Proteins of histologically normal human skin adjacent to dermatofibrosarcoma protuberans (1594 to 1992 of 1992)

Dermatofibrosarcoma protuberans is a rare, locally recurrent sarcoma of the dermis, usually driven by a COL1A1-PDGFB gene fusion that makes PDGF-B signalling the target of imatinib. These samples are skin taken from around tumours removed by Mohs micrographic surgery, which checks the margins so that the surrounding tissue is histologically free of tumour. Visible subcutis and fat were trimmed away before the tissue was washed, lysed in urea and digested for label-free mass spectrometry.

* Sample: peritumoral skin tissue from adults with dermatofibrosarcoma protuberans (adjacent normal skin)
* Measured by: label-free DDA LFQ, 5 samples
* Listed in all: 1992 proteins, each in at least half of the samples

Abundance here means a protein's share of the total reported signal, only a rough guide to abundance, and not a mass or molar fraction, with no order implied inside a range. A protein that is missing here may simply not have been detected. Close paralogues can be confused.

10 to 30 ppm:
Palmitoyl-protein thioesterase ABHD10, mitochondrial (ABHD10); Acetyl-CoA carboxylase 1 (ACACA); Isobutyryl-CoA dehydrogenase, mitochondrial (ACAD8); Short/branched chain specific acyl-CoA dehydrogenase, mitochondrial (ACADSB); Acyl-coenzyme A thioesterase 13 (ACOT13); Prostatic acid phosphatase (ACP3); Aminoacyl tRNA synthase complex-interacting multifunctional protein 2 (AIMP2); Aldehyde dehydrogenase family 16 member A1 (ALDH16A1).
Angiopoietin-related protein 2 (ANGPTL2); AP-2 complex subunit sigma (AP2S1); AP-3 complex subunit beta-1 (AP3B1); Rho guanine nucleotide exchange factor 1 (ARHGEF1); ADP-ribosylation factor-like protein 1 (ARL1); Probable bifunctional dTTP/UTP pyrophosphatase/methyltransferase protein (ASMTL); Atlastin-1 (ATL1); ATP synthase peripheral stalk subunit b, mitochondrial (ATP5PB).
V-type proton ATPase subunit B, kidney isoform (ATP6V1B1); V-type proton ATPase subunit D (ATP6V1D); V-type proton ATPase subunit E 1 (ATP6V1E1); BAG family molecular chaperone regulator 5 (BAG5); Large proline-rich protein BAG6 (BAG6); Gamma-butyrobetaine dioxygenase (BBOX1); 2-oxoisovalerate dehydrogenase subunit beta, mitochondrial (BCKDHB); Bcl-2-like protein 13 (BCL2L13).
BH3-interacting domain death agonist (BID); Calcium-binding protein 39 (CAB39); Voltage-dependent calcium channel subunit alpha-2/delta-1 (CACNA2D1); Calcyclin-binding protein (CACYBP); Calcium/calmodulin-dependent protein kinase type II subunit delta (CAMK2D); Coiled-coil domain-containing protein 22 (CCDC22); C-type lectin domain family 4 member K (CD207); Chitinase domain-containing protein 1 (CHID1).
Cartilage intermediate layer protein 1 (CILP); CCHC-type zinc finger nucleic acid binding protein (CNBP); Protein canopy homolog 4 (CNPY4); Bifunctional coenzyme A synthase (COASY); COP9 signalosome complex subunit 7a (COPS7A); Carboxypeptidase E (CPE); Cleavage and polyadenylation specificity factor subunit 6 (CPSF6); Carnitine O-palmitoyltransferase 2, mitochondrial (CPT2).
Cartilage-associated protein (CRTAP); Beta/gamma crystallin domain-containing protein 1 (CRYBG1); Casein kinase II subunit alpha (CSNK2A1/CSNK2A3); Cystatin-A (CSTA); Lipoamide acyltransferase component of branched-chain alpha-keto acid dehydrogenase complex, mitochondrial (DBT); Dynactin subunit 4 (DCTN4); DnaJ homolog subfamily C member 13 (DNAJC13); Protein dpy-30 homolog (DPY30).
Dr1-associated corepressor (DRAP1); Dual specificity protein phosphatase 23 (DUSP23); Dual specificity protein phosphatase 3 (DUSP3); Dynein light chain roadblock-type 1 (DYNLRB1/DYNLRB2); Enoyl-CoA hydratase domain-containing protein 3, mitochondrial (ECHDC3); Proteasome adapter and scaffold protein ECM29 (ECPAS); EMILIN-2 (EMILIN2); Endonuclease domain-containing 1 protein (ENDOD1).
Protein 4.2 (EPB42); Epidermal growth factor receptor kinase substrate 8-like protein 2 (EPS8L2); Coagulation factor IX (F9); Constitutive coactivator of PPAR-gamma-like protein 1 (FAM120A); Fatty acyl-CoA reductase 2 (FAR2); Fructose-1,6-bisphosphatase 1 (FBP1); Ferrochelatase, mitochondrial (FECH); Peptidyl-prolyl cis-trans isomerase FKBP7 (FKBP7).
Lysosomal acid glucosylceramidase (GBA1); Golgi-specific brefeldin A-resistance guanine nucleotide exchange factor 1 (GBF1); Glutaryl-CoA dehydrogenase, mitochondrial (GCDH); Glutamine--fructose-6-phosphate aminotransferase [isomerizing] 1 (GFPT1); ARF GTPase-activating protein GIT2 (GIT2); GDP-mannose 4,6 dehydratase (GMDS); Guanine nucleotide-binding protein subunit alpha-11 (GNA11); Guanine nucleotide-binding protein G(i) subunit alpha-1 (GNAI1).
Guanine nucleotide-binding protein-like 1 (GNL1); Glypican-1 (GPC1); COP9 signalosome complex subunit 1 (GPS1); Adenosine 5'-monophosphoramidase HINT3 (HINT3); Hemicentin-1 (HMCN1); Hydroxymethylglutaryl-CoA lyase, mitochondrial (HMGCL); Protein Hook homolog 3 (HOOK3); Isocitrate dehydrogenase [NAD] subunit beta, mitochondrial (IDH3B).
Isopentenyl-diphosphate Delta-isomerase 1 (IDI1); Gamma-interferon-inducible lysosomal thiol reductase (IFI30); Intraflagellar transport protein 25 homolog (IFT25); Integrin alpha-3 (ITGA3); Integral membrane protein 2B (ITM2B); Involucrin (IVL); Laminin subunit gamma-2 (LAMC2); Ragulator complex protein LAMTOR3 (LAMTOR3).
LEM domain-containing protein 2 (LEMD2); Mitochondrial proton/calcium exchanger protein (LETM1); LIM and cysteine-rich domains protein 1 (LMCD1); Leucine-rich repeat-containing protein 17 (LRRC17); Protein mago nashi homolog (MAGOH/MAGOHB); Lysosomal alpha-mannosidase (MAN2B1); Microtubule-associated protein 1S (MAP1S); Magnesium-dependent phosphatase 1 (MDP1).
Microfibrillar-associated protein 5 (MFAP5); Methylmalonyl-CoA mutase, mitochondrial (MMUT); Myosin phosphatase Rho-interacting protein (MPRIP); Methylthioribose-1-phosphate isomerase (MRI1); Hepatocyte growth factor-like protein (MST1); NEDD8-activating enzyme E1 regulatory subunit (NAE1); Alpha-N-acetylglucosaminidase (NAGLU); ATP-dependent (S)-NAD(P)H-hydrate dehydratase (NAXD).
NADH dehydrogenase [ubiquinone] 1 alpha subcomplex subunit 10, mitochondrial (NDUFA10); NADH dehydrogenase [ubiquinone] 1 alpha subcomplex subunit 11 (NDUFA11); NADH dehydrogenase [ubiquinone] iron-sulfur protein 8, mitochondrial (NDUFS8); Na(+)/H(+) exchange regulatory cofactor NHE-RF1 (NHERF1); Nucleolar protein 58 (NOP58); Ribosyldihydronicotinamide dehydrogenase [quinone] (NQO2); 5'-nucleotidase domain-containing protein 1 (NT5DC1); U8 snoRNA-decapping enzyme (NUDT16).
Nuclear pore complex protein Nup155 (NUP155); Protein-arginine deiminase type-2 (PADI2); Bifunctional 3'-phosphoadenosine 5'-phosphosulfate synthase 1 (PAPSS1); Protein PBDC1 (PBDC1); Propionyl-CoA carboxylase beta chain, mitochondrial (PCCB); Phosphoenolpyruvate carboxykinase [GTP], mitochondrial (PCK2); Choline-phosphate cytidylyltransferase A (PCYT1A); [Pyruvate dehydrogenase [acetyl-transferring]]-phosphatase 1, mitochondrial (PDP1).
Pyruvate dehydrogenase phosphatase regulatory subunit, mitochondrial (PDPR); Prefoldin subunit 2 (PFDN2); Phospholipase A-2-activating protein (PLAA); Plexin-B2 (PLXNB2); Serine/threonine-protein phosphatase 5 (PPP5C); Endothelial protein C receptor (PROCR); Phosphoribosyl pyrophosphate synthase-associated protein 1 (PRPSAP1); PC4 and SFRS1-interacting protein (PSIP1).
Proteasome inhibitor PI31 subunit (PSMF1); Prostaglandin G/H synthase 1 (PTGS1); Receptor-type tyrosine-protein phosphatase alpha (PTPRA); Receptor-type tyrosine-protein phosphatase C (PTPRC); KH domain-containing RNA-binding protein QKI (QKI); Ras-related protein Rab-18 (RAB18); Ras-related protein Rab-27B (RAB27B); Ras-related protein Rab-8A (RAB8A).
Ran GTPase-activating protein 1 (RANGAP1); Serine hydrolase RBBP9 (RBBP9); RNA-binding protein 39 (RBM39); RNA-binding motif protein, X chromosome (RBMX/RBMXL2); Rho-associated protein kinase 2 (ROCK2); Large ribosomal subunit protein uL16 (RPL10); Large ribosomal subunit protein eL38 (RPL38); Regulation of nuclear pre-mRNA domain-containing protein 1B (RPRD1B).
Ras-related GTP-binding protein C (RRAGC/RRAGD); Protein S100-A1 (S100A1); Retinoid-inducible serine carboxypeptidase (SCPEP1); Translocation protein SEC63 homolog (SEC63); Serpin B9 (SERPINB9); Superkiller complex protein 2 (SKIC2); Long-chain fatty acid transport protein 3 (SLC27A3); STE20-like serine/threonine-protein kinase (SLK).
Structural maintenance of chromosomes protein 3 (SMC3); WD40 repeat-containing protein SMU1 (SMU1); Synaptosomal-associated protein 23 (SNAP23); Sorting nexin-17 (SNX17); Signal recognition particle subunit SRP54 (SRP54); Signal recognition particle 9 kDa protein (SRP9); Signal transducing adapter molecule 1 (STAM); Signal transducer and activator of transcription 6 (STAT6).
Stromal interaction molecule 1 (STIM1); Striatin (STRN); Switch-associated protein 70 (SWAP70); Nesprin-3 (SYNE3); Synaptopodin-2 (SYNPO2); Tax1-binding protein 3 (TAX1BP3); Very-long-chain enoyl-CoA reductase (TECR); Thrombomodulin (THBD).
Tight junction protein 1 (TJP1); Protein disulfide-isomerase TMX3 (TMX3); Tumor necrosis factor alpha-induced protein 2 (TNFAIP2); Quinone oxidoreductase PIG3 (TP53I3); E3 ubiquitin-protein ligase TRIM47 (TRIM47); Tubulin gamma-1 chain (TUBG1/TUBG2); Thioredoxin reductase 1, cytoplasmic (TXNRD1); UDP-N-acetylhexosamine pyrophosphorylase-like protein 1 (UAP1L1).
NEDD8-conjugating enzyme Ubc12 (UBE2M); Ubiquitin carboxyl-terminal hydrolase isozyme L5 (UCHL5); Uridine 5'-monophosphate synthase (UMPS); Ubiquitin carboxyl-terminal hydrolase 15 (USP15); Ubiquitin carboxyl-terminal hydrolase 9X (USP9X); Protein VAC14 homolog (VAC14); VPS35 endosomal protein-sorting factor-like (VPS35L); Vacuolar protein sorting-associated protein VTA1 homolog (VTA1).

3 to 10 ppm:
sn-1-specific diacylglycerol lipase ABHD11 (ABHD11); Actin-related protein 10 (ACTR10); Acireductone dioxygenase (ADI1); Afadin (AFDN); Protein argonaute-2 (AGO2); 1-acyl-sn-glycerol-3-phosphate acyltransferase alpha (AGPAT1); Retinal dehydrogenase 2 (ALDH1A2); Mitochondrial 10-formyltetrahydrofolate dehydrogenase (ALDH1L2); Succinate-semialdehyde dehydrogenase, mitochondrial (ALDH5A1); Dolichyl-phosphate beta-glucosyltransferase (ALG5); Arachidonate 12-lipoxygenase, 12R-type (ALOX12B); Ankyrin-3 (ANK3); Anoctamin-6 (ANO6); MICOS complex subunit MIC27 (APOOL); Arf-GAP with Rho-GAP domain, ANK repeat and PH domain-containing protein 1 (ARAP1); Rho guanine nucleotide exchange factor 10 (ARHGEF10); Armadillo repeat-containing protein 10 (ARMC10); Cysteine protease ATG4B (ATG4B); Ubiquitin-like modifier-activating enzyme ATG7 (ATG7); V-type proton ATPase subunit H (ATP6V1H); Attractin (ATRN); Acyl-CoA wax alcohol acyltransferase 2 (AWAT2); cDNA FLJ60124, highly similar to Mitochondrial dicarboxylate carrier (B4DLN1); BPTF-associated chromatin complex component 1 (BACC1); Complement C2 (C2).
C4b-binding protein beta chain (C4BPB); Calcium-binding protein 39-like (CAB39L); Calretinin (CALB2); Cysteine--tRNA ligase, cytoplasmic (CARS1); Serine/threonine-protein kinase MRCK beta (CDC42BPB); Cyclin-dependent kinase 11A (CDK11A/CDK11B); CDK5 regulatory subunit-associated protein 3 (CDK5RAP3); Chloride intracellular channel protein 3 (CLIC3); Citramalyl-CoA lyase, mitochondrial (CLYBL); Cochlin (COCH); COMM domain-containing protein 8 (COMMD8); COP9 signalosome complex subunit 7b (COPS7B); Ubiquinone biosynthesis protein COQ9, mitochondrial (COQ9); Oxygen-dependent coproporphyrinogen-III oxidase, mitochondrial (CPOX); Cleavage and polyadenylation specificity factor subunit 7 (CPSF7); Tyrosine-protein kinase CSK (CSK); CTP synthase 1 (CTPS1); Cullin-2 (CUL2); Cullin-3 (CUL3); Cullin-5 (CUL5); Lanosterol 14-alpha demethylase (CYP51A1); Cytochrome P450 7B1 (CYP7B1); DENN domain-containing protein 4C (DENND4C); Deoxyribose-phosphate aldolase (DERA); 2-oxoadipate dehydrogenase complex component E1 (DHTKD1).
Protein diaphanous homolog 2 (DIAPH2); Dystrophin (DMD); DnaJ homolog subfamily A member 1 (DNAJA1); Deoxyribonuclease-2-alpha (DNASE2); Dedicator of cytokinesis protein 1 (DOCK1); Developmentally-regulated GTP-binding protein 2 (DRG2); Enhancer of mRNA-decapping protein 4 (EDC4); Translation initiation factor eIF2B subunit alpha (EIF2B1); Translation initiation factor eIF2B subunit gamma (EIF2B3); Engulfment and cell motility protein 1 (ELMO1); Protein enabled homolog (ENAH); Epidermal growth factor receptor substrate 15-like 1 (EPS15L1); Serine/threonine-protein kinase/endoribonuclease IRE1 (ERN1); Exocyst complex component 2 (EXOC2); Oxaloacetate tautomerase FAHD2A, mitochondrial (FAHD2A); Protein FAM98C (FAM98C); NADPH:adrenodoxin oxidoreductase, mitochondrial (FDXR); Alpha-ketoglutarate-dependent dioxygenase FTO (FTO); Far upstream element-binding protein 3 (FUBP3); RNA-binding protein FXR1 (FXR1); FYVE and coiled-coil domain-containing protein 1 (FYCO1); Galactose-1-phosphate uridylyltransferase (GALT); GTP cyclohydrolase 1 feedback regulatory protein (GCHFR); Beta-galactosidase (GLB1); Mannose-1-phosphate guanylyltransferase regulatory subunit alpha (GMPPA).
Guanine nucleotide-binding protein G(i) subunit alpha-3 (GNAI3); Golgin subfamily A member 3 (GOLGA3); Golgi phosphoprotein 3 (GOLPH3); GTP-binding protein 1 (GTPBP1); 3-hydroxyanthranilate 3,4-dioxygenase (HAAO); Haloacid dehalogenase-like hydrolase domain-containing 5 (HDHD5); Hepatocyte growth factor-regulated tyrosine kinase substrate (HGS); Protein Hikeshi (HIKESHI); HLA class I histocompatibility antigen, B alpha chain (HLA-B); Porphobilinogen deaminase (HMBS); Heat shock factor-binding protein 1 (HSBP1); Heat shock protein beta-7 (HSPB7); Serine protease HTRA1 (HTRA1); Immunoglobulin kappa variable 2-24 (IGKV2-24/IGKV2D-24); NF-kappa-B essential modulator (IKBKG); Protein IMPACT (IMPACT); Importin-9 (IPO9); Kinesin-like protein KIF13B (KIF13B); Laminin subunit beta-1 (LAMB1); Hormone-sensitive lipase (LIPE); Lipase maturation factor 2 (LMF2); Lipopolysaccharide-responsive and beige-like anchor protein (LRBA); Leucine-rich repeat-containing protein 1 (LRRC1); U6 snRNA-associated Sm-like protein LSm7 (LSM7); Leucine zipper transcription factor-like protein 1 (LZTFL1).
Microtubule-associated protein 1A (MAP1A); Mitochondrial antiviral-signaling protein (MAVS); NAD-dependent malic enzyme, mitochondrial (ME2); MTOR-associated protein MEAK7 (MEAK7); Multimerin-2 (MMRN2); MOB kinase activator 1A (MOB1A/MOB1B); Protein LYRIC (MTDH); Mevalonate kinase (MVK); Myb-binding protein 1A (MYBBP1A); Unconventional myosin-Ib (MYO1B); Alpha-N-acetylgalactosaminidase (NAGA); Nuclear cap-binding protein subunit 1 (NCBP1); F-box only protein 50 (NCCRP1); NADH dehydrogenase [ubiquinone] 1 beta subcomplex subunit 8, mitochondrial (NDUFB8); Probable aminopeptidase NPEPL1 (NPEPL1); RNA cytosine C(5)-methyltransferase NSUN2 (NSUN2); 5'-nucleotidase (NT5E); Nuclear pore complex protein Nup107 (NUP107); Nuclear pore complex protein Nup133 (NUP133); Nuclear pore complex protein Nup160 (NUP160); Nuclear pore complex protein Nup205 (NUP205); Nucleoporin Nup43 (NUP43); Nuclear pore complex protein Nup93 (NUP93); Nucleoredoxin (NXN); Esterase OVCA2 (OVCA2).
Programmed cell death protein 10 (PDCD10); [Pyruvate dehydrogenase (acetyl-transferring)] kinase isozyme 3, mitochondrial (PDK3); PDZ and LIM domain protein 3 (PDLIM3); Peroxisomal biogenesis factor 19 (PEX19); Prefoldin subunit 1 (PFDN1); Serine/threonine-protein phosphatase PGAM5, mitochondrial (PGAM5); Phosphoacetylglucosamine mutase (PGM3); Pleckstrin homology-like domain family B member 1 (PHLDB1); Phytanoyl-CoA dioxygenase domain-containing protein 1 (PHYHD1); GPI-anchor transamidase component PIGS (PIGS); Phosphatidylinositol 5-phosphate 4-kinase type-2 gamma (PIP4K2C); Cytosolic phospholipase A2 zeta (PLA2G4F); 1-phosphatidylinositol 4,5-bisphosphate phosphodiesterase beta-3 (PLCB3); 5'-3' exonuclease PLD3 (PLD3); Mitochondrial-processing peptidase subunit beta (PMPCB); Peptidyl-prolyl cis-trans isomerase H (PPIH); Protein phosphatase 1B (PPM1B); Protoporphyrinogen oxidase (PPOX); RelA-associated inhibitor (PPP1R13L); Serine/threonine-protein phosphatase 2A 56 kDa regulatory subunit alpha isoform (PPP2R5A); Serine/threonine-protein phosphatase 2A 56 kDa regulatory subunit delta isoform (PPP2R5D); cAMP-dependent protein kinase type II-beta regulatory subunit (PRKAR2B); Phosphoribosyl pyrophosphate synthase-associated protein 2 (PRPSAP2); Prostamide/prostaglandin F synthase (PRXL2B); Proteasome subunit beta type-10 (PSMB10).
26S proteasome non-ATPase regulatory subunit 4 (PSMD4); 26S proteasome non-ATPase regulatory subunit 7 (PSMD7); 26S proteasome non-ATPase regulatory subunit 9 (PSMD9); Proteasome activator complex subunit 3 (PSME3); Inactive tyrosine-protein kinase 7 (PTK7); Tyrosine-protein phosphatase non-receptor type 12 (PTPN12); Tyrosine-protein phosphatase non-receptor type 23 (PTPN23); Receptor-type tyrosine-protein phosphatase S (PTPRS); Ras-related protein Rab-25 (RAB25); Ras-related protein Rab-9A (RAB9A); Regulator of microtubule dynamics protein 2 (RMDN2); Spliceosome associated factor 3, U4/U6 recycling protein (SART3); Protein transport protein Sec24D (SEC24D); Protein transport protein Sec61 subunit alpha isoform 1 (SEC61A1); Septin-5 (SEPTIN5); Serpin B7 (SERPINB7); Endophilin-B1 (SH3GLB1); Shootin-1 (SHTN1); Electrogenic aspartate/glutamate antiporter SLC25A13, mitochondrial (SLC25A13); Sarcolemmal membrane-associated protein (SLMAP); Alpha-synuclein (SNCA); U1 small nuclear ribonucleoprotein C (SNRPC); Signal recognition particle subunit SRP68 (SRP68); Serrate RNA effector molecule homolog (SRRT); Serine/arginine-rich splicing factor 11 (SRSF11).
Protein phosphatase Slingshot homolog 3 (SSH3); Signal transducer and activator of transcription 2 (STAT2); Signal transducer and activator of transcription 5B (STAT5B); Dolichyl-diphosphooligosaccharide--protein glycosyltransferase subunit STT3B (STT3B); Syntaxin-4 (STX4); FACT complex subunit SPT16 (SUPT16H); Nesprin-1 (SYNE1); TAR DNA-binding protein 43 (TARDBP); TBC1 domain family member 9B (TBC1D9B); Tubulin-specific chaperone D (TBCD); Tubulin-specific chaperone cofactor E-like protein (TBCEL); F-box-like/WD repeat-containing protein TBL1XR1 (TBL1XR1/TBL1X); Transcription elongation factor A protein 1 (TCEA1); Transferrin receptor protein 1 (TFRC); Protein-glutamine gamma-glutamyltransferase 2 (TGM2); Mitochondrial import inner membrane translocase subunit TIM44 (TIMM44); Toll-interacting protein (TOLLIP); Multifunctional methyltransferase subunit TRM112-like protein (TRMT112); Tuftelin (TUFT1); UDP-N-acetylhexosamine pyrophosphorylase (UAP1); Ubiquitin-associated domain-containing protein 1 (UBAC1); Ubiquitin-like domain-containing CTD phosphatase 1 (UBLCP1); E3 ubiquitin-protein ligase UBR4 (UBR4); UBX domain-containing protein 4 (UBXN4); UBX domain-containing protein 7 (UBXN7).
Ubiquitin recognition factor in ER-associated degradation protein 1 (UFD1); Ubiquitin carboxyl-terminal hydrolase 39 (USP39); Vasodilator-stimulated phosphoprotein (VASP); Vacuolar protein sorting-associated protein 26B (VPS26B); WASH complex subunit 4 (WASHC4); WASH complex subunit 5 (WASHC5); WD repeat-containing protein 91 (WDR91); Serine/threonine-protein kinase WNK1 (WNK1); Xaa-Pro aminopeptidase 2 (XPNPEP2); Exportin-T (XPOT).

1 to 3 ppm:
FERM, ARHGEF and pleckstrin domain-containing protein 1 (FARP1); Bifunctional peptidase and (3S)-lysyl hydroxylase JMJD7 (JMJD7); Dual specificity mitogen-activated protein kinase kinase 3 (MAP2K3); DNA mismatch repair protein Msh2 (MSH2); DNA topoisomerase 2-beta (TOP2B).